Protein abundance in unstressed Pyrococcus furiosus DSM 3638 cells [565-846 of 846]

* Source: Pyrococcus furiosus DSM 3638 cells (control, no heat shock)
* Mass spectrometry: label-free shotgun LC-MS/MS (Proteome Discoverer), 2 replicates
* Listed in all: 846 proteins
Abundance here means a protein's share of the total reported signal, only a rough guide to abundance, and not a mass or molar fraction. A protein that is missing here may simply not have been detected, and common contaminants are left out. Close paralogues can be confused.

565. PF1401 (peptidyl-prolyl cis-trans isomerase): 53 ppm
566. egsA (Glycerol-1-phosphate dehydrogenase [NAD(P)+]): 53 ppm
567. PF0767 (pleiotropic regulatory protein DegT): 53 ppm
568. radA (DNA repair and recombination protein RadA): 52 ppm
569. PF1043 (hypothetical protein PF1043): 52 ppm
570. PF1412 (Dipeptide transport ATP-binding protein): 52 ppm
571. PF1631 (NDP-sugar dehydrogenase): 52 ppm
572. PF1928 (ATP-binding protein phnp): 51 ppm
573. cmo (Tungsten-containing aldehyde ferredoxin oxidoreductase cofactor-modifying protein): 51 ppm
574. PF0259 (hypothetical protein PF0259): 50 ppm
575. PF1630 (UDP-N-acetylglucosamine 2-epimerase): 50 ppm
576. PF0347 (hypothetical protein PF0347): 50 ppm
577. PF0459 (hypothetical protein PF0459): 50 ppm
578. PF0107 (hypothetical protein PF0107): 49 ppm
579. pyrH (Uridylate kinase): 49 ppm
580. PF1957 (agmatinase): 49 ppm
581. PF0341 (hypothetical protein PF0341): 49 ppm
582. PF1901 (oxygen-independent coproporphyrinogen III oxidase): 48 ppm
583. PF0501 (Nucleoside-triphosphatase THEP1): 48 ppm
584. cmk (Cytidylate kinase): 47 ppm
585. PF1083 (hypothetical protein PF1083): 47 ppm
586. PF0680 (hypothetical protein PF0680): 47 ppm
587. PF2003 (glycerophosphodiester phosphodiesterase): 47 ppm
588. aglB1 (Dolichyl-phosphooligosaccharide-protein glycotransferase 1): 46 ppm
589. PF0441 (putative galactose-1-phosphate uridylyltransferase): 46 ppm
590. nac (Nascent polypeptide-associated complex protein): 45 ppm
591. PF0553 (Arsenate reductase): 45 ppm
592. PF0293 (histidinol-phosphate aminotransferase): 44 ppm
593. PF0996 (hypothetical protein PF0996): 44 ppm
594. PF1297 (UPF0201 protein PF1297): 44 ppm
595. PF0649 (hypothetical protein PF0649): 44 ppm
596. PF0100 (molybdopterin converting factor (subunit 2)): 44 ppm
597. srp19 (Signal recognition particle 19 kDa protein): 43 ppm
598. PF1760 (hypothetical protein PF1760): 43 ppm
599. PF1548 (hypothetical protein PF1548): 42 ppm
600. thiE (Thiamine-phosphate synthase): 42 ppm
601. PF1278 (Dihydroneopterin monophosphate aldolase): 42 ppm
602. PF1384 (hypothetical protein PF1384): 42 ppm
603. pdaD (Pyruvoyl-dependent arginine decarboxylase): 42 ppm
604. PF0261 (hypothetical protein PF0261): 41 ppm
605. PF0475 (Putative translation initiation factor eIF-2B subunit 2-like): 41 ppm
606. PF0899 (hypothetical protein PF0899): 41 ppm
607. trm1 (tRNA (guanine(26)-N(2))-dimethyltransferase): 41 ppm
608. PF1443 (NADH dehydrogenase subunit): 40 ppm
609. secD (Protein-export membrane protein SecD): 40 ppm
610. PF0282 (hypothetical protein PF0282): 39 ppm
611. PF1966 (hypothetical protein PF1966): 39 ppm
612. PF1411 (Dipeptide transport ATP-binding protein): 39 ppm
613. PF1877 (thiamine monophosphate kinase): 39 ppm
614. PF0739 (transcriptional regulatory protein, asnC family): 39 ppm
615. PF1277 (hypothetical protein PF1277): 38 ppm
616. thrB (Homoserine kinase): 38 ppm
617. PF0176 (ATPase subunit B): 38 ppm
618. PF1682 (Ribosomal protein S6 modification protein): 38 ppm
619. PF1598 (dCMP deaminase): 38 ppm
620. ABA33719.1 (Amylopullulanase): 38 ppm
621. PF0273 (n-type ATP pyrophosphatase superfamily): 37 ppm
622. PF0331 (Putative type II secretion system protein): 37 ppm
623. PF0637 (hypothetical protein PF0637): 37 ppm
624. PF0916 (hypothetical protein PF0916): 37 ppm
625. PF0357 (Dipeptide-binding protein): 36 ppm
626. trmY (tRNA (pseudouridine(54)-N(1))-methyltransferase): 36 ppm
627. purP (hypothetical protein PF0421): 36 ppm
628. dtdA (D-aminoacyl-tRNA deacylase): 36 ppm
629. PF1880 (RNA-free ribonuclease P): 35 ppm
630. PF1109 (hypothetical protein PF1109): 35 ppm
631. PF1423 (hypothetical protein PF1423): 35 ppm
632. fabG (3-oxoacyl-[acyl-carrier protein] reductase): 34 ppm
633. PF1296 (Dihydropteroate synthase): 34 ppm
634. PF1294 (UPF0200 protein PF1294): 34 ppm
635. PF1250 (hypothetical protein PF1250): 34 ppm
636. PF2010 (Probable Brix domain-containing ribosomal biogenesis protein): 34 ppm
637. PF0355 (VapC ribonuclease PF0355): 33 ppm
638. PF0405 (methanol dehydrogenase regulatory protein): 33 ppm
639. PF1604 (hypothetical protein PF1604): 33 ppm
640. PF1115 (hypothetical protein PF1115): 33 ppm
641. argH (Argininosuccinate lyase): 33 ppm
642. PF0765 (NDP-sugar dehydrogenase): 32 ppm
643. tfb (Transcription initiation factor IIB): 32 ppm
644. dnaG (DNA primase DnaG): 32 ppm
645. PF0812 (hypothetical protein PF0812): 32 ppm
646. PF0133 (hypothetical protein PF0133): 32 ppm
647. ftsZ2 (Cell division protein FtsZ 2): 31 ppm
648. PF0768 (acetyl / acyl transferase related protein): 31 ppm
649. PF0263 (hypothetical protein PF0263): 30 ppm
650. PF0633 (hypothetical protein PF0633): 30 ppm
651. PF1021 (hypothetical protein PF1021): 30 ppm
652. PF0191 (Oligopeptide transport system permease protein): 30 ppm
653. PF1588 (hypothetical protein PF1588): 30 ppm
654. PF0669 (hypothetical protein PF0669): 30 ppm
655. PF0601 (hypothetical protein PF0601): 29 ppm
656. shyB (Sulfhydrogenase 2 subunit beta): 29 ppm
657. PF1347 (hypothetical protein PF1347): 29 ppm
658. PF0666 (putative nucleolar protein IV (nol1-nop2-sun family)): 29 ppm
659. PF1438 (hypothetical protein PF1438): 28 ppm
660. PF1828 (hypothetical protein PF1828): 28 ppm
661. atpC (A-type ATP synthase subunit C): 28 ppm
662. PF1184 (hypothetical protein PF1184): 28 ppm
663. PF0982 (hypothetical protein PF0982): 28 ppm
664. PF0351 (hypothetical protein PF0351): 27 ppm
665. PF1586 (hydrogenase expression/formation protein): 27 ppm
666. PF0850 (hypothetical protein PF0850): 27 ppm
667. PF1945 (n-type ATP pyrophosphatase superfamily): 27 ppm
668. PF0185 (partial alanyl-tRNA synthetase matches COOH terminus half): 27 ppm
669. PF0535 (Putative transcriptional regulatory protein PF0535): 27 ppm
670. PF1229 (Glycosylase putative): 26 ppm
671. PF1110 (hypothetical protein PF1110): 26 ppm
672. PF1946 (methylmalonyl-CoAmutase, subunit alpha): 26 ppm
673. PF1634 (hypothetical protein PF1634): 26 ppm
674. PF0202 (isocitrate dehydrogenase): 26 ppm
675. PF0073 (beta-glucosidase): 25 ppm
676. PF0502 (Iron(III) dicitrate transport system permease protein fece): 25 ppm
677. PF0147 (potassium channel related protein): 25 ppm
678. PF1667 (partial methionyl-tRNA synthetase - matches COOH terminus): 24 ppm
679. PF0606 (hypothetical protein PF0606): 24 ppm
680. PF1625 (hypothetical protein PF1625): 24 ppm
681. PF1048 (hypothetical protein PF1048): 24 ppm
682. ef1b (Elongation factor 1-beta): 24 ppm
683. samp2 (Small archaeal modifier protein 2): 23 ppm
684. PF0209 (Ribosomal protein S6 modification protein): 23 ppm
685. PF0791 (hypothetical protein PF0791): 23 ppm
686. PF0023 (hypothetical protein PF0023): 23 ppm
687. guaAA (GMP synthase [glutamine-hydrolyzing] subunit A): 23 ppm
688. PF1209 (oligopeptide ABC transporter (oligopeptide-binding protein)): 23 ppm
689. PF1447 (NADH dehydrogenase subunit): 23 ppm
690. PF1397 (hypothetical protein PF1397): 22 ppm
691. PF0145 (hypothetical protein PF0145): 22 ppm
692. PF1249 (Putative ABC transporter (ATP-binding protein)): 22 ppm
693. PF0169 (Putative nucleolar protein III (Nol1-nop2-sun family)): 22 ppm
694. PF1879 (O-linked glcnac transferase): 22 ppm
695. PF0908 (hypothetical protein PF0908): 21 ppm
696. PF0818 (aminohydrolase): 21 ppm
697. PF0610 (hypothetical protein PF0610): 21 ppm
698. PF1237 (hypothetical protein PF1237): 21 ppm
699. rfcL (Replication factor C large subunit): 21 ppm
700. PF0483 (hypothetical protein PF0483): 20 ppm
701. PF1721 (hypothetical protein PF1721): 20 ppm
702. PF1933 (Putative sugar transport ATP-hydrolyzing): 20 ppm
703. PF2055 (hypothetical protein PF2055): 20 ppm
704. PF1053 (aspartokinase II alpha subunit): 20 ppm
705. PF0413 (hypothetical protein PF0413): 20 ppm
706. PF1927 (hypothetical protein PF1927): 19 ppm
707. PF1554 (hypothetical protein PF1554): 19 ppm
708. PF0865 (3-octaprenyl-4-hydroxybenzoate carboxy-lyase): 19 ppm
709. PF0569 (hypothetical protein PF0569): 19 ppm
710. PF0223 (hypothetical protein PF0223): 19 ppm
711. PF0088 (Icc related protein): 19 ppm
712. PF0619 (hypothetical protein PF0619): 19 ppm
713. PF0175 (Trk system potassium uptake protein a homolog): 19 ppm
714. metE (Methionine synthase): 18 ppm
715. PF0544 (hypothetical protein PF0544): 18 ppm
716. PF0219 (putative 6-pyruvoyl tetrahydrobiopterin synthase): 18 ppm
717. PF0144 (hypothetical protein PF0144): 17 ppm
718. secY (Protein translocase subunit SecY): 17 ppm
719. PF1206 (hypothetical protein PF1206): 17 ppm
720. cas3 (CRISPR-associated endonuclease Cas3-HD): 17 ppm
721. PF0383 (Uncharacterized protein PF0383): 17 ppm
722. PF0838 (hypothetical protein PF0838): 17 ppm
723. PF1325 (hypothetical protein PF1325): 16 ppm
724. PF0498 (hypothetical protein PF0498): 16 ppm
725. PF0857 (Ferrous iron transport protein B): 16 ppm
726. PF0454 (bacteriochlorophyll synthase, 43 kDa subunit): 16 ppm
727. pfkC (ADP-specific phosphofructokinase): 16 ppm
728. PF1962 (hypothetical protein PF1962): 16 ppm
729. dps (DNA protection during starvation protein): 16 ppm
730. nadB (L-aspartate oxidase): 16 ppm
731. PF1386 (hypothetical protein PF1386): 16 ppm
732. PF0342 (hypothetical protein PF0342): 16 ppm
733. PF1847 (TBP-interacting protein TIP49): 16 ppm
734. PF0505 (hypothetical protein PF0505): 15 ppm
735. PF0432 (Putative sugar-catabolism phosphotransferase): 15 ppm
736. PF1952 (iron-sulfur protein): 15 ppm
737. shyC (Sulfhydrogenase 2 subunit gamma): 15 ppm
738. PF0306 (Sua5 superfamily-related protein): 15 ppm
739. pelA (Protein pelota homolog): 15 ppm
740. PF0074 (alcohol dehydrogenase, short chain): 15 ppm
741. pan (Proteasome-activating nucleotidase): 15 ppm
742. PF1072 (hypothetical protein PF1072): 14 ppm
743. PF2046 (hypothetical protein PF2046): 14 ppm
744. cca (CCA-adding enzyme): 14 ppm
745. PF0412 (hypothetical protein PF0412): 14 ppm
746. PF1236 (hypothetical protein PF1236): 14 ppm
747. PF0523 (hypothetical protein PF0523): 14 ppm
748. PF1970 (putative multiple sugar-binding transport ATP-binding protein): 14 ppm
749. PF1655 (ABC transporter (ATP-binding protein)-like protein): 13 ppm
750. PF1456 (hypothetical protein PF1456): 13 ppm
751. PF0678 (hypothetical protein PF0678): 13 ppm
752. fbpA (Fructose-1,6-bisphosphatase): 13 ppm
753. PF1619 (hypothetical protein PF1619): 13 ppm
754. PF0128 (hypothetical protein PF0128): 13 ppm
755. PF0125 (hypothetical protein PF0125): 13 ppm
756. PF0609 (hypothetical protein PF0609): 13 ppm
757. PF0995 (hypothetical protein PF0995): 13 ppm
758. PF0136 (hypothetical protein PF0136): 13 ppm
759. PF1268 (hypothetical protein PF1268): 13 ppm
760. PF1381 (UPF0179 protein PF1381): 12 ppm
761. PF0490 (hypothetical protein PF0490): 12 ppm
762. PF1594 (Dolichol-phosphate mannose synthase): 12 ppm
763. PF1136 (hypothetical protein PF1136): 12 ppm
764. ribK (Riboflavin kinase): 12 ppm
765. cobB (NAD-dependent protein deacylase): 12 ppm
766. pyrK (Probable dihydroorotate dehydrogenase B (NAD(+)), electron transfer subunit): 12 ppm
767. PF1622 (n-type ATP pyrophosphatase superfamily): 12 ppm
768. PF0628 (hypothetical protein PF0628): 12 ppm
769. PF0137 (putative methyltransferase): 12 ppm
770. ribL (FAD synthase): 12 ppm
771. PF0444 (Alpha-galactosidase): 12 ppm
772. PF1506 (hypothetical protein PF1506): 11 ppm
773. PF0187 (putative cofactor synthesis protein): 11 ppm
774. PF0070 (hypothetical protein PF0070): 11 ppm
775. PF0247 (putative hth transcription regulator): 11 ppm
776. PF0367 (hypothetical protein PF0367): 11 ppm
777. PF1201 (hypothetical protein PF1201): 10 ppm
778. shyD (Sulfhydrogenase 2 subunit delta): 10 ppm
779. PF0766 (putative dehydrogenase): 10 ppm
780. PF0652 (DEXX-box atpase): 10 ppm
781. PF1361 (Glycosyl transferase): 10 ppm
782. PF1430 (mbh8 NADH dehydrogenase subunit - integral membrane protein (like CooM)): 9.9 ppm
783. PF0512 (hypothetical protein PF0512): 9.9 ppm
784. PF1835 (Putative thiamin biosynthesis protein thiI): 9.8 ppm
785. PF1853 (glucose 1-dehydrogenase): 9.8 ppm
786. PF2033 (hypothetical protein PF2033): 9.6 ppm
787. PF0085 (putative DNA helicase): 9.5 ppm
788. PF1058 (Bifunctional IPC transferase and DIPP synthase): 9.4 ppm
789. lysK (Putative [LysW]-lysine/[LysW]-ornithine hydrolase): 9.4 ppm
790. PF1134 (Putative adenylate kinase): 9.3 ppm
791. ppcA (Phosphoenolpyruvate carboxylase): 9 ppm
792. PF1482 (hypothetical protein PF1482): 8.6 ppm
793. PF1120 (hypothetical protein PF1120): 8.3 ppm
794. PF0816 (hypothetical protein PF0816): 8 ppm
795. PF1435 (Mbh13 NADH dehydrogenase subunit (Like HycD, CooK, echB)): 7.6 ppm
796. PF1915 (hypothetical protein PF1915): 7.5 ppm
797. PF0234 (hypothetical protein PF0234): 7.4 ppm
798. PF1243 (hypothetical protein PF1243): 7.3 ppm
799. PF1674 (hypothetical protein PF1674): 7.3 ppm
800. PF1265 (Putative nucleolar protein II (Nol1-nop2-sun family)): 7.2 ppm
801. PF1257 (Putative nucleolar protein III (Nol1-nop2-sun family)): 7.2 ppm
802. PF0717 (putative methyltransferase): 7.1 ppm
803. nurA (DNA double-strand break repair nuclease NurA): 7 ppm
804. PF1589 (hypothetical protein PF1589): 6.9 ppm
805. PF0288 (hypothetical protein PF0288): 6.7 ppm
806. truD (Probable tRNA pseudouridine synthase D): 6.7 ppm
807. PF0863 (hypothetical protein PF0863): 6.6 ppm
808. PF0859 (hypothetical protein PF0859): 6.5 ppm
809. PF1979 (Protein PF1979): 6.1 ppm
810. PF1176 (hypothetical protein PF1176): 6 ppm
811. PF0994 (type II secretion system protein): 5.9 ppm
812. PF0065 (hypothetical protein PF0065): 5.8 ppm
813. PF1290 (hypothetical protein PF1290): 5.8 ppm
814. PF1696 (putative ABC sugar transporter): 5.8 ppm
815. PF0047 (hypothetical protein PF0047): 5.7 ppm
816. PF0517 (methanol dehydrogenase regulatory protein): 5.7 ppm
817. PF0548 (hydrogenase expression/formation protein): 5.4 ppm
818. PF1789 (Hydrolase related to 2-haloalkanoic acid dehalogenase): 5.4 ppm
819. PF0624 (hypothetical protein PF0624): 5.2 ppm
820. PF1364 (hypothetical protein PF1364): 5.1 ppm
821. priL (DNA primase large subunit PriL): 5.1 ppm
822. PF0240 (hypothetical protein PF0240): 4.8 ppm
823. PF0363 (beta-galactosidase precursor): 4.7 ppm
824. PF0638 (hypothetical protein PF0638): 4.6 ppm
825. PF2047 (L-asparaginase): 4.3 ppm
826. taw3-2 (tRNA(Phe) 7-((3-amino-3-carboxypropyl)-4-demethylwyosine(37)-N(4))-methyltransferase 2): 4.2 ppm
827. PF0126 (DNA repair protein Rad25): 4.2 ppm
828. PF1855 (Putative transcription-associated protein TFIIS): 4.1 ppm
829. nadK (NAD kinase): 3.9 ppm
830. cobQ (Probable cobyric acid synthase): 3.8 ppm
831. mre11 (DNA double-strand break repair protein Mre11): 3.7 ppm
832. PF1943 (hypothetical protein PF1943): 3.5 ppm
833. rad50 (DNA double-strand break repair Rad50 ATPase): 3.2 ppm
834. PF0385 (hypothetical protein PF0385): 3.1 ppm
835. PF0037 (hypothetical protein PF0037): 3.1 ppm
836. PF1385 (DNA polymerase, bacteriophage-type): 3 ppm
837. PF1755 (Possible fumarate hydratase (Fumarase) alpha subunit): 2.5 ppm
838. PF1063 (hypothetical protein PF1063): 2.3 ppm
839. PF0373 (putative ABC transporter, periplasmic binding protein): 2.2 ppm
840. PF1487 (Putative thiamin biosynthesis protein thiI): 2.2 ppm
841. PF0116 (putative multiple sugar transport protein): 2 ppm
842. eIF1A (Translation initiation factor 1A): 2 ppm
843. PF0851 (iron-dependent repressor): 1.9 ppm
844. PF0796 (galactoside O-acetyltransferase): 1.9 ppm
845. PF0510 (Related to beta-lactamase regulatory protein homolog, mazg protein): 0.87 ppm
846. PF1536 (Uncharacterized protein PF1536): 0.69 ppm